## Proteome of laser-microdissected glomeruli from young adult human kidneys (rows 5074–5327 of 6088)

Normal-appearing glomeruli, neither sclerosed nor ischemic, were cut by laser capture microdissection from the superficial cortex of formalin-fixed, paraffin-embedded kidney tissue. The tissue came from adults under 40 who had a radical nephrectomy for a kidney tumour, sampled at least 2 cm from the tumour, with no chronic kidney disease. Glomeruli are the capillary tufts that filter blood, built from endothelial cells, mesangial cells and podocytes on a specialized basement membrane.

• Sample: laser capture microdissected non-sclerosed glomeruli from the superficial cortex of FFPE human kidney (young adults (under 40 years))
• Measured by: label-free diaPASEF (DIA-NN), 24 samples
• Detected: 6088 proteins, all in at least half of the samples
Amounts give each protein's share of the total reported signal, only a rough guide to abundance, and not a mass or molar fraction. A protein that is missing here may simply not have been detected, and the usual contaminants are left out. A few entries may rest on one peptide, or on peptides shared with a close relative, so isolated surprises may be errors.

• CADM1 [12 ppm, seen in 21 of 24]
• RNF11 [12 ppm, seen in 22 of 24]
• NGFR [12 ppm, seen in 22 of 24]
• PPP1R10 [12 ppm, seen in 21 of 24]
• ARHGAP26 [12 ppm, seen in 22 of 24]
• BRI3BP [12 ppm]
• UBE4B [12 ppm]
• NCF4 [12 ppm, seen in 21 of 24]
• WASH6P [12 ppm, seen in 19 of 24]
• MRPL40 [12 ppm, seen in 19 of 24]
• ENTPD1 [12 ppm, seen in 22 of 24]
• SNRPC [12 ppm, seen in 21 of 24]
• SCGB2A2 [12 ppm, seen in 15 of 24]
• CYFIP2 [12 ppm]
• EBF2 [12 ppm, seen in 19 of 24]
• ACSL5 [12 ppm, seen in 21 of 24]
• SHE [12 ppm, seen in 22 of 24]
• SETD1A [12 ppm]
• RAB24 [12 ppm, seen in 23 of 24]
• GPR89A [12 ppm]
• LYRM7 [12 ppm]
• LSG1 [12 ppm, seen in 23 of 24]
• WDR36 [12 ppm, seen in 22 of 24]
• RFK [12 ppm, seen in 13 of 24]
• RFX1 [12 ppm, seen in 22 of 24]
• PRKD2 [12 ppm]
• CGN [11 ppm, seen in 21 of 24]
• SLC43A2 [11 ppm, seen in 19 of 24]
• PLAAT3 [11 ppm, seen in 23 of 24]
• PTAR1 [11 ppm, seen in 22 of 24]
• NR2C2 [11 ppm]
• MAN2A2 [11 ppm, seen in 23 of 24]
• GALNT1 [11 ppm, seen in 20 of 24]
• EXOSC7 [11 ppm]
• HECA [11 ppm, seen in 23 of 24]
• GAB1 [11 ppm, seen in 18 of 24]
• CLEC11A [11 ppm, seen in 20 of 24]
• PDE1A [11 ppm, seen in 22 of 24]
• SYNJ2 [11 ppm]
• PVALB [11 ppm, seen in 22 of 24]
• RNASE4 [11 ppm]
• LIMS3 [11 ppm, seen in 21 of 24]
• IGKV1D-16 [11 ppm, seen in 17 of 24]
• UNK [11 ppm]
• IL36G [11 ppm, seen in 18 of 24]
• BBS1 [11 ppm, seen in 21 of 24]
• CEP170B [11 ppm, seen in 22 of 24]
• CXXC5 [11 ppm, seen in 20 of 24]
• ADAMTSL5 [11 ppm, seen in 22 of 24]
• WAS [11 ppm, seen in 20 of 24]
• DCAF5 [11 ppm, seen in 19 of 24]
• FCER1G [11 ppm, seen in 17 of 24]
• TFE3 [11 ppm, seen in 20 of 24]
• MCM3 [11 ppm]
• GPR107 [11 ppm, seen in 21 of 24]
• SNX29 [11 ppm]
• CTNNBL1 [11 ppm, seen in 12 of 24]
• AMDHD1 [11 ppm, seen in 16 of 24]
• CAMK1 [11 ppm]
• TAF10 [11 ppm, seen in 15 of 24]
• DENND4B [11 ppm, seen in 12 of 24]
• UBL7 [11 ppm, seen in 21 of 24]
• NAA16 [11 ppm, seen in 22 of 24]
• BRD2 [11 ppm, seen in 23 of 24]
• EXOG [11 ppm, seen in 23 of 24]
• SCFD2 [11 ppm, seen in 23 of 24]
• GRWD1 [11 ppm, seen in 22 of 24]
• IQSEC2 [11 ppm, seen in 18 of 24]
• CLEC16A [11 ppm, seen in 22 of 24]
• CNTN3 [11 ppm, seen in 23 of 24]
• ASCC3 [11 ppm]
• BOD1L1 [11 ppm, seen in 19 of 24]
• DCAF11 [11 ppm, seen in 23 of 24]
• ELOA [11 ppm, seen in 18 of 24]
• RICTOR [11 ppm, seen in 19 of 24]
• PHACTR2 [11 ppm]
• SLC12A3 [11 ppm, seen in 12 of 24]
• PTRH1 [11 ppm, seen in 19 of 24]
• ENPP1 [11 ppm, seen in 19 of 24]
• SNX25 [11 ppm, seen in 20 of 24]
• TRMT1 [11 ppm, seen in 23 of 24]
• TUBB2B [11 ppm, seen in 22 of 24]
• AMT [11 ppm, seen in 22 of 24]
• PTPMT1 [11 ppm, seen in 16 of 24]
• ASB9 [11 ppm, seen in 23 of 24]
• TUBB4A [11 ppm, seen in 17 of 24]
• ZGPAT [11 ppm]
• MRPS30 [11 ppm, seen in 23 of 24]
• UTP18 [11 ppm, seen in 23 of 24]
• AP5Z1 [11 ppm]
• PITPNM1 [11 ppm, seen in 23 of 24]
• TRAPPC11 [11 ppm, seen in 23 of 24]
• GNPNAT1 [11 ppm]
• LRCH3 [11 ppm]
• STK38L [11 ppm]
• ADARB1 [11 ppm]
• FAM8A1 [11 ppm]
• MRPL48 [11 ppm, seen in 20 of 24]
• CLN5 [11 ppm, seen in 23 of 24]
• THUMPD3 [11 ppm, seen in 18 of 24]
• EXOSC2 [11 ppm, seen in 17 of 24]
• ATL2 [11 ppm, seen in 21 of 24]
• STAU2 [11 ppm, seen in 22 of 24]
• R3HDM2 [11 ppm]
• MLF2 [11 ppm, seen in 19 of 24]
• CCDC25 [11 ppm, seen in 22 of 24]
• P3H2 [11 ppm]
• GOLGA1 [11 ppm, seen in 22 of 24]
• KIF1C [11 ppm]
• ANTXR1 [11 ppm, seen in 17 of 24]
• GP9 [11 ppm, seen in 22 of 24]
• NHLRC3 [11 ppm]
• IGHV3-15 [11 ppm, seen in 21 of 24]
• NEGR1 [11 ppm, seen in 17 of 24]
• OSBPL2 [11 ppm, seen in 23 of 24]
• DDX56 [11 ppm]
• TRIM4 [11 ppm]
• GAMT [11 ppm, seen in 19 of 24]
• POLR2H [11 ppm]
• GJA1 [11 ppm]
• SDF2L1 [11 ppm, seen in 19 of 24]
• TRAPPC2L [11 ppm, seen in 19 of 24]
• F13B [11 ppm, seen in 22 of 24]
• P2RX4 [11 ppm, seen in 21 of 24]
• SNX21 [11 ppm, seen in 22 of 24]
• IP6K1 [11 ppm, seen in 18 of 24]
• TTC19 [11 ppm, seen in 20 of 24]
• SCAF11 [11 ppm, seen in 19 of 24]
• NCOA7 [11 ppm, seen in 23 of 24]
• PLAT [11 ppm]
• PPWD1 [11 ppm, seen in 23 of 24]
• ANKRD28 [11 ppm, seen in 22 of 24]
• ATPAF1 [11 ppm, seen in 21 of 24]
• VRK1 [11 ppm, seen in 23 of 24]
• DOHH [11 ppm, seen in 23 of 24]
• NCOR1 [11 ppm, seen in 23 of 24]
• MXRA7 [11 ppm, seen in 19 of 24]
• PTTG1IP [11 ppm, seen in 20 of 24]
• YPEL5 [11 ppm]
• ACE2 [11 ppm, seen in 21 of 24]
• RPLP1 [11 ppm, seen in 20 of 24]
• ZFAND1 [11 ppm, seen in 21 of 24]
• UGGT2 [11 ppm, seen in 20 of 24]
• COX19 [11 ppm, seen in 22 of 24]
• QTRT2 [11 ppm]
• ARHGAP4 [11 ppm, seen in 21 of 24]
• GNE [11 ppm]
• ABCC4 [11 ppm]
• CDHR5 [11 ppm, seen in 17 of 24]
• COMMD1 [11 ppm]
• CTDSPL2 [11 ppm, seen in 22 of 24]
• OAS1 [11 ppm, seen in 13 of 24]
• PRG4 [11 ppm, seen in 16 of 24]
• SLC2A12 [11 ppm]
• RALGAPA1 [11 ppm, seen in 20 of 24]
• NBEAL1 [11 ppm, seen in 23 of 24]
• WDR12 [11 ppm, seen in 21 of 24]
• UBE2H [11 ppm]
• SLC22A13 [11 ppm, seen in 20 of 24]
• DMAP1 [11 ppm]
• PIK3IP1 [11 ppm, seen in 23 of 24]
• PPP1R12B [10 ppm, seen in 23 of 24]
• UGT3A1 [10 ppm, seen in 21 of 24]
• PHF23 [10 ppm, seen in 22 of 24]
• ADISSP [10 ppm, seen in 19 of 24]
• TBX3 [10 ppm, seen in 21 of 24]
• DAAM1 [10 ppm, seen in 17 of 24]
• AFG2A [10 ppm]
• KEAP1 [10 ppm, seen in 22 of 24]
• UNC13B [10 ppm, seen in 20 of 24]
• CRHBP [10 ppm, seen in 21 of 24]
• SUGP1 [10 ppm]
• APBA1 [10 ppm, seen in 17 of 24]
• YTHDC2 [10 ppm, seen in 21 of 24]
• IGF1R [10 ppm, seen in 22 of 24]
• MYO7B [10 ppm, seen in 17 of 24]
• SH3PXD2B [10 ppm]
• USP25 [10 ppm, seen in 22 of 24]
• TMEM201 [10 ppm, seen in 20 of 24]
• MRPL28 [10 ppm, seen in 23 of 24]
• FAM169A [10 ppm, seen in 23 of 24]
• B9D1 [10 ppm, seen in 17 of 24]
• SAMD9L [10 ppm]
• UBE2B [10 ppm, seen in 19 of 24]
• RIN2 [10 ppm, seen in 19 of 24]
• DLGAP4 [10 ppm, seen in 21 of 24]
• RSF1 [10 ppm]
• RPAIN [10 ppm, seen in 20 of 24]
• MAPK7 [10 ppm]
• AGPAT5 [10 ppm, seen in 19 of 24]
• EXOSC10 [10 ppm, seen in 20 of 24]
• POLR2D [10 ppm, seen in 23 of 24]
• MAP3K5 [10 ppm, seen in 20 of 24]
• TBC1D31 [10 ppm, seen in 21 of 24]
• RTKN [10 ppm, seen in 20 of 24]
• PRNP [10 ppm, seen in 23 of 24]
• BOP1 [10 ppm]
• TRRAP [10 ppm, seen in 20 of 24]
• CHM [10 ppm, seen in 19 of 24]
• CRABP1 [10 ppm, seen in 21 of 24]
• RASAL3 [10 ppm, seen in 19 of 24]
• STX10 [10 ppm, seen in 21 of 24]
• CHLSN [10 ppm, seen in 18 of 24]
• SMN1 [10 ppm, seen in 23 of 24]
• STBD1 [10 ppm, seen in 18 of 24]
• TAB2 [10 ppm, seen in 22 of 24]
• SEC14L1 [10 ppm, seen in 21 of 24]
• THBD [10 ppm, seen in 23 of 24]
• LY75 [10 ppm, seen in 22 of 24]
• NGLY1 [10 ppm]
• EXOSC8 [10 ppm, seen in 21 of 24]
• CEP170 [10 ppm]
• SPATA13 [10 ppm, seen in 14 of 24]
• CNOT7 [10 ppm, seen in 18 of 24]
• CWC27 [10 ppm, seen in 22 of 24]
• RAF1 [10 ppm, seen in 22 of 24]
• IRF2BP1 [10 ppm]
• RFC3 [10 ppm]
• DENND2B [10 ppm, seen in 16 of 24]
• BID [9.9 ppm, seen in 19 of 24]
• NELFA [9.9 ppm]
• SH2B1 [9.9 ppm, seen in 19 of 24]
• CA5B [9.9 ppm, seen in 20 of 24]
• FHIP2A [9.9 ppm, seen in 22 of 24]
• AGO3 [9.9 ppm]
• SPG7 [9.9 ppm, seen in 23 of 24]
• NR2C2AP [9.9 ppm]
• SFRP1 [9.9 ppm, seen in 20 of 24]
• SMPD4 [9.9 ppm]
• TEAD1 [9.9 ppm, seen in 19 of 24]
• BET1 [9.9 ppm, seen in 19 of 24]
• ITPR3 [9.9 ppm, seen in 20 of 24]
• MAGI1 [9.9 ppm, seen in 20 of 24]
• MRPL57 [9.9 ppm, seen in 23 of 24]
• RPAP1 [9.9 ppm, seen in 23 of 24]
• MT1H [9.8 ppm, seen in 22 of 24]
• CAV2 [9.8 ppm, seen in 21 of 24]
• SLC39A6 [9.8 ppm, seen in 20 of 24]
• NECTIN1 [9.8 ppm, seen in 21 of 24]
• SLC2A5 [9.8 ppm, seen in 23 of 24]
• RAB11FIP3 [9.8 ppm, seen in 18 of 24]
• MAFG [9.8 ppm, seen in 22 of 24]
• ELOVL1 [9.8 ppm, seen in 21 of 24]
• EHBP1L1 [9.7 ppm]
• MGAT5 [9.7 ppm, seen in 22 of 24]
• FRG1 [9.7 ppm, seen in 20 of 24]
• SLC39A14 [9.7 ppm]
• TOP3B [9.7 ppm, seen in 21 of 24]
• COPZ2 [9.7 ppm, seen in 20 of 24]
• TBC1D20 [9.7 ppm, seen in 20 of 24]
• OMA1 [9.7 ppm, seen in 19 of 24]
• FCN2 [9.6 ppm, seen in 21 of 24]
• AMOTL2 [9.6 ppm, seen in 23 of 24]
• KCNAB2 [9.6 ppm, seen in 23 of 24]